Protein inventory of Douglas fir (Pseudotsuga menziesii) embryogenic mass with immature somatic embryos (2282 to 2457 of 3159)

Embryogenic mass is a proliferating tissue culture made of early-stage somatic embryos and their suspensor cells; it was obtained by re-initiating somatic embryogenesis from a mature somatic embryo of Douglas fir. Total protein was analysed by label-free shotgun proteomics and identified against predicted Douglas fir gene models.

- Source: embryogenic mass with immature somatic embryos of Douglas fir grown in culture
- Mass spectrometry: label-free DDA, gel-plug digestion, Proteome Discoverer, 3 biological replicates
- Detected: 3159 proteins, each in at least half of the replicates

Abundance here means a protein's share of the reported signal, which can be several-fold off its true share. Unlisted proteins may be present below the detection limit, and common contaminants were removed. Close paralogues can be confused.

{"rank": 2282, "gene or accession": "PSME_00038053-RA", "protein name": "magnesium-chelatase subunit ChlH, chloroplastic-like", "amount (ppm)": 39}
{"rank": 2283, "gene or accession": "PSME_00028046-RA", "protein name": "NADH dehydrogenase", "amount (ppm)": 39}
{"rank": 2284, "gene or accession": "PSME_00010697-RA", "protein name": "flap endonuclease 1", "amount (ppm)": 39}
{"rank": 2285, "gene or accession": "PSME_00012645-RA", "protein name": "magnesium-chelatase subunit ChlI, chloroplastic", "amount (ppm)": 39}
{"rank": 2286, "gene or accession": "PSME_00022814-RA", "protein name": "indole-3-glycerol phosphate synthase, chloroplastic", "amount (ppm)": 39}
{"rank": 2287, "gene or accession": "PSME_00014836-RA", "protein name": "UDP-glycosyltransferase 86A1-like", "amount (ppm)": 39}
{"rank": 2288, "gene or accession": "PSME_00006694-RA", "protein name": "flavonoid 3'-monooxygenase", "amount (ppm)": 39}
{"rank": 2289, "gene or accession": "PSME_00004064-RA", "protein name": "UDP-D-xylose:L-fucose alpha-1,3-D-xylosyltransferase 2-like", "amount (ppm)": 39}
{"rank": 2290, "gene or accession": "PSME_00024955-RA", "protein name": "BURP domain protein precursor", "amount (ppm)": 39}
{"rank": 2291, "gene or accession": "PSME_00043024-RA", "protein name": "isoflavone reductase-like protein", "amount (ppm)": 38}
{"rank": 2292, "gene or accession": "PSME_00033619-RA", "protein name": "12-oxophytodienoate reductase 2-like isoform X1", "amount (ppm)": 38}
{"rank": 2293, "gene or accession": "PSME_00011577-RA", "protein name": "GDSL esterase/lipase At2g04570-like", "amount (ppm)": 38}
{"rank": 2294, "gene or accession": "PSME_00003185-RA", "protein name": "WPP domain-interacting protein 2", "amount (ppm)": 38}
{"rank": 2295, "gene or accession": "PSME_00027325-RA", "protein name": "alanine--tRNA ligase-like", "amount (ppm)": 38}
{"rank": 2296, "gene or accession": "PSME_00016664-RA", "protein name": "WD repeat-containing protein 48", "amount (ppm)": 38}
{"rank": 2297, "gene or accession": "PSME_00035384-RA", "protein name": "stem-specific protein TSJT1", "amount (ppm)": 38}
{"rank": 2298, "gene or accession": "PSME_00042934-RA", "protein name": "FAS-associated factor 2", "amount (ppm)": 38}
{"rank": 2299, "gene or accession": "PSME_00035961-RA", "protein name": "serine/arginine-rich splicing factor RS41 isoform X2", "amount (ppm)": 38}
{"rank": 2300, "gene or accession": "PSME_00034609-RA", "protein name": "Uncharacterized protein TCM_038232", "amount (ppm)": 38}
{"rank": 2301, "gene or accession": "PSME_00032483-RA", "protein name": "phosphoglycolate phosphatase 1B, chloroplastic-like", "amount (ppm)": 38}
{"rank": 2302, "gene or accession": "PSME_00006623-RA", "protein name": "cell division control protein 48 homolog D", "amount (ppm)": 38}
{"rank": 2303, "gene or accession": "PSME_00022726-RA", "protein name": "bifunctional aspartate aminotransferase and glutamate/aspartate-prephenate aminotransferase-like", "amount (ppm)": 38}
{"rank": 2304, "gene or accession": "PSME_00042998-RA", "protein name": "ankyrin repeat and SAM domain-containing protein 6 isoform X1", "amount (ppm)": 38}
{"rank": 2305, "gene or accession": "PSME_00003809-RA", "protein name": "Maf protein-like protein", "amount (ppm)": 38}
{"rank": 2306, "gene or accession": "PSME_00003498-RA", "protein name": "protein MEMO1 homolog", "amount (ppm)": 38}
{"rank": 2307, "gene or accession": "PSME_00020858-RA", "protein name": "Sar1-family small GTPase", "amount (ppm)": 38}
{"rank": 2308, "gene or accession": "PSME_00020014-RA", "protein name": "vacuolar protein sorting-associated protein 20 homolog 2-like", "amount (ppm)": 38}
{"rank": 2309, "gene or accession": "PSME_00039667-RA", "protein name": "Uncharacterized protein TCM_010459", "amount (ppm)": 38}
{"rank": 2310, "gene or accession": "PSME_00011041-RA", "protein name": "", "amount (ppm)": 38}
{"rank": 2311, "gene or accession": "PSME_00028415-RA", "protein name": "translational activator GCN1", "amount (ppm)": 38}
{"rank": 2312, "gene or accession": "PSME_00020212-RA", "protein name": "guanylate-binding protein 5", "amount (ppm)": 37}
{"rank": 2313, "gene or accession": "PSME_00029479-RA", "protein name": "nephrocystin-3", "amount (ppm)": 37}
{"rank": 2314, "gene or accession": "PSME_00009823-RA", "protein name": "UDP-glycosyltransferase 74F2-like", "amount (ppm)": 37}
{"rank": 2315, "gene or accession": "PSME_00000817-RA", "protein name": "SAL1 phosphatase-like", "amount (ppm)": 37}
{"rank": 2316, "gene or accession": "PSME_00010506-RA", "protein name": "cathepsin B-like", "amount (ppm)": 37}
{"rank": 2317, "gene or accession": "PSME_00000598-RA", "protein name": "putative protease Do-like 14", "amount (ppm)": 37}
{"rank": 2318, "gene or accession": "PSME_00021218-RA", "protein name": "glucan endo-1,3-beta-glucosidase 12", "amount (ppm)": 37}
{"rank": 2319, "gene or accession": "PSME_00042227-RA", "protein name": "cytochrome c1-2, heme protein, mitochondrial", "amount (ppm)": 37}
{"rank": 2320, "gene or accession": "PSME_00051057-RA", "protein name": "albumin-2 protein", "amount (ppm)": 37}
{"rank": 2321, "gene or accession": "PSME_00008890-RA", "protein name": "asparagine synthetase", "amount (ppm)": 36}
{"rank": 2322, "gene or accession": "PSME_00021394-RA", "protein name": "", "amount (ppm)": 36}
{"rank": 2323, "gene or accession": "PSME_00032965-RA", "protein name": "protease Do-like 7 isoform X2", "amount (ppm)": 36}
{"rank": 2324, "gene or accession": "PSME_00013739-RA", "protein name": "tubulin-folding cofactor D", "amount (ppm)": 36}
{"rank": 2325, "gene or accession": "PSME_00002570-RA", "protein name": "transcription factor BTF3 homolog 4", "amount (ppm)": 36}
{"rank": 2326, "gene or accession": "PSME_00010362-RA", "protein name": "alpha-glucan water dikinase, chloroplastic", "amount (ppm)": 36}
{"rank": 2327, "gene or accession": "PSME_00026888-RA", "protein name": "bifunctional monothiol glutaredoxin-S16, chloroplastic", "amount (ppm)": 36}
{"rank": 2328, "gene or accession": "PSME_00039947-RA", "protein name": "translation initiation factor eIF-2B subunit delta", "amount (ppm)": 36}
{"rank": 2329, "gene or accession": "PSME_00043205-RA", "protein name": "piriformospora indica-insensitive protein 2", "amount (ppm)": 36}
{"rank": 2330, "gene or accession": "PSME_00044587-RA", "protein name": "tetratricopeptide repeat protein 1", "amount (ppm)": 36}
{"rank": 2331, "gene or accession": "PSME_00004980-RA", "protein name": "stem-specific protein TSJT1-like", "amount (ppm)": 36}
{"rank": 2332, "gene or accession": "PSME_00048381-RA", "protein name": "glycine-rich RNA-binding protein 3, mitochondrial-like", "amount (ppm)": 36}
{"rank": 2333, "gene or accession": "PSME_00043085-RA", "protein name": "pathogenesis-related protein 5-like", "amount (ppm)": 36}
{"rank": 2334, "gene or accession": "PSME_00004036-RA", "protein name": "mannosyl-oligosaccharide 1,2-alpha-mannosidase MNS1 isoform X1", "amount (ppm)": 36}
{"rank": 2335, "gene or accession": "PSME_00034011-RA", "protein name": "cleavage and polyadenylation specificity factor subunit 3-I", "amount (ppm)": 36}
{"rank": 2336, "gene or accession": "PSME_00025265-RA", "protein name": "ankyrin repeat domain-containing protein 2", "amount (ppm)": 36}
{"rank": 2337, "gene or accession": "PSME_00015945-RA", "protein name": "beta-amylase 1, chloroplastic", "amount (ppm)": 36}
{"rank": 2338, "gene or accession": "PSME_00048358-RA", "protein name": "N-carbamoylputrescine amidase", "amount (ppm)": 36}
{"rank": 2339, "gene or accession": "PSME_00006903-RA", "protein name": "protein EXORDIUM-like", "amount (ppm)": 36}
{"rank": 2340, "gene or accession": "PSME_00016578-RA", "protein name": "bilirubin oxidase-like", "amount (ppm)": 36}
{"rank": 2341, "gene or accession": "PSME_00022177-RA", "protein name": "4-coumarate--CoA ligase 2 isoform X1", "amount (ppm)": 36}
{"rank": 2342, "gene or accession": "PSME_00001102-RA", "protein name": "WD repeat and HMG-box DNA-binding protein 1", "amount (ppm)": 36}
{"rank": 2343, "gene or accession": "PSME_00032929-RA", "protein name": "cytosolic Fe-S cluster assembly factor NBP35", "amount (ppm)": 36}
{"rank": 2344, "gene or accession": "PSME_00016678-RA", "protein name": "not_annotated", "amount (ppm)": 35}
{"rank": 2345, "gene or accession": "PSME_00029555-RA", "protein name": "folic acid synthesis protein fol1-like isoform X3", "amount (ppm)": 35}
{"rank": 2346, "gene or accession": "PSME_00008851-RA", "protein name": "endoglucanase 6", "amount (ppm)": 35}
{"rank": 2347, "gene or accession": "PSME_00022143-RA", "protein name": "nucleotide binding protein, putative", "amount (ppm)": 35}
{"rank": 2348, "gene or accession": "PSME_00018611-RA", "protein name": "splicing factor U2AF-associated protein 2 isoform X1", "amount (ppm)": 35}
{"rank": 2349, "gene or accession": "PSME_00046222-RA", "protein name": "DEAD-box ATP-dependent RNA helicase 24-like", "amount (ppm)": 35}
{"rank": 2350, "gene or accession": "PSME_00002379-RA", "protein name": "protein PAT1 homolog 1-like isoform X1", "amount (ppm)": 35}
{"rank": 2351, "gene or accession": "PSME_00047699-RA", "protein name": "probable sarcosine oxidase", "amount (ppm)": 35}
{"rank": 2352, "gene or accession": "PSME_00041350-RA", "protein name": "glyoxylate/succinic semialdehyde reductase 2, chloroplastic", "amount (ppm)": 35}
{"rank": 2353, "gene or accession": "PSME_00000791-RA", "protein name": "putative oxidoreductase C1F5.03c", "amount (ppm)": 35}
{"rank": 2354, "gene or accession": "PSME_00031210-RA", "protein name": "protein EARLY RESPONSIVE TO DEHYDRATION 15-like", "amount (ppm)": 35}
{"rank": 2355, "gene or accession": "PSME_00048140-RA", "protein name": "peroxidase 12-like", "amount (ppm)": 35}
{"rank": 2356, "gene or accession": "PSME_00019799-RA", "protein name": "cyclin-dependent kinase C-2-like", "amount (ppm)": 35}
{"rank": 2357, "gene or accession": "PSME_00010507-RA", "protein name": "cathepsin B-like", "amount (ppm)": 35}
{"rank": 2358, "gene or accession": "PSME_00017412-RA", "protein name": "26S proteasome non-ATPase regulatory subunit 9 isoform X1", "amount (ppm)": 35}
{"rank": 2359, "gene or accession": "PSME_00035590-RA", "protein name": "PTI1-like tyrosine-protein kinase 1 isoform X1", "amount (ppm)": 35}
{"rank": 2360, "gene or accession": "PSME_00019862-RA", "protein name": "vesicle-associated protein 4-1", "amount (ppm)": 35}
{"rank": 2361, "gene or accession": "PSME_00042465-RA", "protein name": "uninformative", "amount (ppm)": 35}
{"rank": 2362, "gene or accession": "PSME_00056352-RA", "protein name": "probable prefoldin subunit 2", "amount (ppm)": 35}
{"rank": 2363, "gene or accession": "PSME_00053056-RA", "protein name": "neurofilament heavy polypeptide-like", "amount (ppm)": 34}
{"rank": 2364, "gene or accession": "PSME_00000873-RA", "protein name": "DNA-directed RNA polymerase II subunit 1", "amount (ppm)": 34}
{"rank": 2365, "gene or accession": "PSME_00045898-RA", "protein name": "BAH and coiled-coil domain-containing protein 1-like", "amount (ppm)": 34}
{"rank": 2366, "gene or accession": "PSME_00019374-RA", "protein name": "vacuolar protein sorting-associated protein VTA1 homolog", "amount (ppm)": 34}
{"rank": 2367, "gene or accession": "PSME_00044839-RA", "protein name": "benzyl alcohol O-benzoyltransferase", "amount (ppm)": 34}
{"rank": 2368, "gene or accession": "PSME_00011464-RA", "protein name": "mitogen-activated protein kinase 1-like", "amount (ppm)": 34}
{"rank": 2369, "gene or accession": "PSME_00005403-RA", "protein name": "", "amount (ppm)": 34}
{"rank": 2370, "gene or accession": "PSME_00033602-RA", "protein name": "cationic peroxidase 1", "amount (ppm)": 34}
{"rank": 2371, "gene or accession": "PSME_00039522-RA", "protein name": "phytochrome A-associated F-box protein", "amount (ppm)": 34}
{"rank": 2372, "gene or accession": "PSME_00016192-RA", "protein name": "DNA-damage-repair/toleration protein DRT111, chloroplastic", "amount (ppm)": 34}
{"rank": 2373, "gene or accession": "PSME_00033470-RA", "protein name": "probable WRKY transcription factor 71", "amount (ppm)": 34}
{"rank": 2374, "gene or accession": "PSME_00019416-RA", "protein name": "cyprosin", "amount (ppm)": 34}
{"rank": 2375, "gene or accession": "PSME_00043821-RA", "protein name": "geranylgeranyl transferase type-2 subunit alpha", "amount (ppm)": 34}
{"rank": 2376, "gene or accession": "PSME_00020498-RA", "protein name": "phospho-2-dehydro-3-deoxyheptonate aldolase 1, chloroplastic-like", "amount (ppm)": 34}
{"rank": 2377, "gene or accession": "PSME_00012876-RA", "protein name": "hsp70 nucleotide exchange factor FES1 isoform X1", "amount (ppm)": 34}
{"rank": 2378, "gene or accession": "PSME_00006693-RA", "protein name": "putative transferase CAF17 homolog, mitochondrial isoform X1", "amount (ppm)": 34}
{"rank": 2379, "gene or accession": "PSME_00010698-RA", "protein name": "flap endonuclease-1, putative", "amount (ppm)": 33}
{"rank": 2380, "gene or accession": "PSME_00002125-RA", "protein name": "187-kDa microtubule-associated protein AIR9 isoform X1", "amount (ppm)": 33}
{"rank": 2381, "gene or accession": "PSME_00042207-RA", "protein name": "uncharacterized acetyltransferase At3g50280", "amount (ppm)": 33}
{"rank": 2382, "gene or accession": "PSME_00017506-RA", "protein name": "branchpoint-bridging protein-like", "amount (ppm)": 33}
{"rank": 2383, "gene or accession": "PSME_00041249-RA", "protein name": "not_annotated", "amount (ppm)": 33}
{"rank": 2384, "gene or accession": "PSME_00034015-RA", "protein name": "argininosuccinate synthase, chloroplastic-like", "amount (ppm)": 33}
{"rank": 2385, "gene or accession": "PSME_00013324-RA", "protein name": "lipase-like PAD4", "amount (ppm)": 33}
{"rank": 2386, "gene or accession": "PSME_00002631-RA", "protein name": "E3 ubiquitin-protein ligase UPL3-like", "amount (ppm)": 33}
{"rank": 2387, "gene or accession": "PSME_00000104-RA", "protein name": "glutamate decarboxylase 1", "amount (ppm)": 33}
{"rank": 2388, "gene or accession": "PSME_00036239-RA", "protein name": "high mobility group B protein 1-like", "amount (ppm)": 33}
{"rank": 2389, "gene or accession": "PSME_00001027-RA", "protein name": "coiled-coil domain-containing protein 25", "amount (ppm)": 33}
{"rank": 2390, "gene or accession": "PSME_00008912-RA", "protein name": "nicotinamidase 2", "amount (ppm)": 33}
{"rank": 2391, "gene or accession": "PSME_00000585-RA", "protein name": "delta-1-pyrroline-5-carboxylate synthase", "amount (ppm)": 33}
{"rank": 2392, "gene or accession": "PSME_00032181-RA", "protein name": "superoxide dismutase", "amount (ppm)": 33}
{"rank": 2393, "gene or accession": "PSME_00007411-RA", "protein name": "14 kDa zinc-binding protein", "amount (ppm)": 33}
{"rank": 2394, "gene or accession": "PSME_00026983-RA", "protein name": "vacuolar-sorting receptor 1-like", "amount (ppm)": 33}
{"rank": 2395, "gene or accession": "PSME_00039672-RA", "protein name": "stress-related protein-like", "amount (ppm)": 33}
{"rank": 2396, "gene or accession": "PSME_00001931-RA", "protein name": "alanine aminotransferase 2", "amount (ppm)": 33}
{"rank": 2397, "gene or accession": "PSME_00005525-RA", "protein name": "transcription factor Pur-alpha 1-like isoform X1", "amount (ppm)": 33}
{"rank": 2398, "gene or accession": "PSME_00009029-RA", "protein name": "kinesin-like protein KCA2 isoform X1", "amount (ppm)": 33}
{"rank": 2399, "gene or accession": "PSME_00045999-RA", "protein name": "epoxide hydrolase 4-like isoform X2", "amount (ppm)": 33}
{"rank": 2400, "gene or accession": "PSME_00038848-RA", "protein name": "granule-bound starch synthase 2, chloroplastic/amyloplastic", "amount (ppm)": 32}
{"rank": 2401, "gene or accession": "PSME_00032134-RA", "protein name": "probable prolyl 4-hydroxylase 6", "amount (ppm)": 32}
{"rank": 2402, "gene or accession": "PSME_00045496-RA", "protein name": "3-oxo-Delta(4,5)-steroid 5-beta-reductase", "amount (ppm)": 32}
{"rank": 2403, "gene or accession": "PSME_00008320-RA", "protein name": "probable pectinesterase/pectinesterase inhibitor 51", "amount (ppm)": 32}
{"rank": 2404, "gene or accession": "PSME_00003289-RA", "protein name": "CCR4-NOT transcription complex subunit 1-like", "amount (ppm)": 32}
{"rank": 2405, "gene or accession": "PSME_00015941-RA", "protein name": "glutathione S-transferase DHAR2-like", "amount (ppm)": 32}
{"rank": 2406, "gene or accession": "PSME_00024820-RA", "protein name": "pre-mRNA-splicing factor 38B", "amount (ppm)": 32}
{"rank": 2407, "gene or accession": "PSME_00007303-RA", "protein name": "2-methylene-furan-3-one reductase-like", "amount (ppm)": 32}
{"rank": 2408, "gene or accession": "PSME_00031582-RA", "protein name": "target of Myb protein 1", "amount (ppm)": 32}
{"rank": 2409, "gene or accession": "PSME_00034384-RA", "protein name": "Isocitrate/isopropylmalate dehydrogenase family protein isoform 1", "amount (ppm)": 32}
{"rank": 2410, "gene or accession": "PSME_00012560-RA", "protein name": "ethanolamine-phosphate cytidylyltransferase", "amount (ppm)": 32}
{"rank": 2411, "gene or accession": "PSME_00034021-RA", "protein name": "NECAP-like protein CG9132", "amount (ppm)": 32}
{"rank": 2412, "gene or accession": "PSME_00041836-RA", "protein name": "electron transfer flavoprotein subunit beta, mitochondrial", "amount (ppm)": 32}
{"rank": 2413, "gene or accession": "PSME_00011245-RA", "protein name": "CBS domain-containing protein CBSCBSPB5 isoform X1", "amount (ppm)": 32}
{"rank": 2414, "gene or accession": "PSME_00017572-RA", "protein name": "splicing factor U2af large subunit A isoform X3", "amount (ppm)": 32}
{"rank": 2415, "gene or accession": "PSME_00053050-RA", "protein name": "translation initiation factor eIF-2B subunit epsilon", "amount (ppm)": 32}
{"rank": 2416, "gene or accession": "PSME_00004841-RA", "protein name": "protein PEROXIN-4 isoform X1", "amount (ppm)": 32}
{"rank": 2417, "gene or accession": "PSME_00035616-RA", "protein name": "desumoylating isopeptidase 1-like", "amount (ppm)": 31}
{"rank": 2418, "gene or accession": "PSME_00003390-RA", "protein name": "catalase isozyme 1-like", "amount (ppm)": 31}
{"rank": 2419, "gene or accession": "PSME_00008089-RA", "protein name": "ribulose bisphosphate carboxylase small chain clone 512-like", "amount (ppm)": 31}
{"rank": 2420, "gene or accession": "PSME_00032984-RA", "protein name": "serine carboxypeptidase-like 27", "amount (ppm)": 31}
{"rank": 2421, "gene or accession": "PSME_00033320-RA", "protein name": "glycine-rich RNA-binding protein 6, mitochondrial", "amount (ppm)": 31}
{"rank": 2422, "gene or accession": "PSME_00020165-RA", "protein name": "SCY1-like protein 2", "amount (ppm)": 31}
{"rank": 2423, "gene or accession": "PSME_00010464-RA", "protein name": "serine/arginine-rich-splicing factor SR34-like", "amount (ppm)": 31}
{"rank": 2424, "gene or accession": "PSME_00004319-RA", "protein name": "probable phenylalanine--tRNA ligase beta subunit", "amount (ppm)": 31}
{"rank": 2425, "gene or accession": "PSME_00023917-RA", "protein name": "peroxidase 12-like", "amount (ppm)": 31}
{"rank": 2426, "gene or accession": "PSME_00007815-RA", "protein name": "30S ribosomal protein 2, chloroplastic", "amount (ppm)": 31}
{"rank": 2427, "gene or accession": "PSME_00030752-RA", "protein name": "glucan endo-1,3-beta-glucosidase 12-like", "amount (ppm)": 31}
{"rank": 2428, "gene or accession": "PSME_00000556-RA", "protein name": "aldehyde dehydrogenase family protein", "amount (ppm)": 31}
{"rank": 2429, "gene or accession": "PSME_00037039-RA", "protein name": "zinc finger protein, putative", "amount (ppm)": 31}
{"rank": 2430, "gene or accession": "PSME_00013780-RA", "protein name": "pto-interacting protein 1", "amount (ppm)": 31}
{"rank": 2431, "gene or accession": "PSME_00030720-RA", "protein name": "Chain A family protein", "amount (ppm)": 30}
{"rank": 2432, "gene or accession": "PSME_00043118-RA", "protein name": "not_annotated", "amount (ppm)": 30}
{"rank": 2433, "gene or accession": "PSME_00037947-RA", "protein name": "two-on-two hemoglobin-3", "amount (ppm)": 30}
{"rank": 2434, "gene or accession": "PSME_00001426-RA", "protein name": "short-chain type dehydrogenase/reductase-like", "amount (ppm)": 30}
{"rank": 2435, "gene or accession": "PSME_00044862-RA", "protein name": "phosphoenolpyruvate carboxylase 4-like", "amount (ppm)": 30}
{"rank": 2436, "gene or accession": "PSME_00017555-RA", "protein name": "SNF1-related protein kinase regulatory subunit gamma-1-like", "amount (ppm)": 30}
{"rank": 2437, "gene or accession": "PSME_00003890-RA", "protein name": "PUTATIVE TYPE 1 MEMBRANE family protein", "amount (ppm)": 30}
{"rank": 2438, "gene or accession": "PSME_00000378-RA", "protein name": "calponin homology domain-containing protein DDB_G0272472", "amount (ppm)": 30}
{"rank": 2439, "gene or accession": "PSME_00003039-RA", "protein name": "probable aquaporin PIP2-2", "amount (ppm)": 30}
{"rank": 2440, "gene or accession": "PSME_00042083-RA", "protein name": "SCUTL2 precursor", "amount (ppm)": 30}
{"rank": 2441, "gene or accession": "PSME_00011987-RA", "protein name": "splicing factor U2af small subunit B-like", "amount (ppm)": 30}
{"rank": 2442, "gene or accession": "PSME_00052480-RA", "protein name": "scopoletin glucosyltransferase", "amount (ppm)": 30}
{"rank": 2443, "gene or accession": "PSME_00008309-RA", "protein name": "fk506 binding protein, putative", "amount (ppm)": 30}
{"rank": 2444, "gene or accession": "PSME_00003116-RA", "protein name": "aromatic amino acid hydroxylase, partial", "amount (ppm)": 30}
{"rank": 2445, "gene or accession": "PSME_00014085-RA", "protein name": "ribosomal protein S11 (chloroplast)", "amount (ppm)": 30}
{"rank": 2446, "gene or accession": "PSME_00044855-RA", "protein name": "GDSL esterase/lipase At1g09390", "amount (ppm)": 30}
{"rank": 2447, "gene or accession": "PSME_00017209-RA", "protein name": "cyclin-dependent kinases regulatory subunit 1", "amount (ppm)": 30}
{"rank": 2448, "gene or accession": "PSME_00010664-RA", "protein name": "polypyrimidine tract-binding protein homolog 1-like isoform X1", "amount (ppm)": 30}
{"rank": 2449, "gene or accession": "PSME_00023862-RA", "protein name": "NPL4-like protein 1", "amount (ppm)": 30}
{"rank": 2450, "gene or accession": "PSME_00007699-RA", "protein name": "peroxidase 16-like", "amount (ppm)": 29}
{"rank": 2451, "gene or accession": "PSME_00020871-RA", "protein name": "dnaJ homolog subfamily C member 2", "amount (ppm)": 29}
{"rank": 2452, "gene or accession": "PSME_00023908-RA", "protein name": "stem-specific protein TSJT1-like", "amount (ppm)": 29}
{"rank": 2453, "gene or accession": "PSME_00021154-RA", "protein name": "E3 ubiquitin-protein ligase KEG-like isoform X2", "amount (ppm)": 29}
{"rank": 2454, "gene or accession": "PSME_00032499-RA", "protein name": "CCR4-NOT transcription complex subunit 1-like isoform X3", "amount (ppm)": 29}
{"rank": 2455, "gene or accession": "PSME_00056370-RA", "protein name": "esterase/lipase/thioesterase family protein", "amount (ppm)": 29}
{"rank": 2456, "gene or accession": "PSME_00000627-RA", "protein name": "lysosomal alpha-mannosidase-like isoform 1", "amount (ppm)": 29}
{"rank": 2457, "gene or accession": "PSME_00030931-RA", "protein name": "putative 12-oxophytodienoate reductase 11", "amount (ppm)": 29}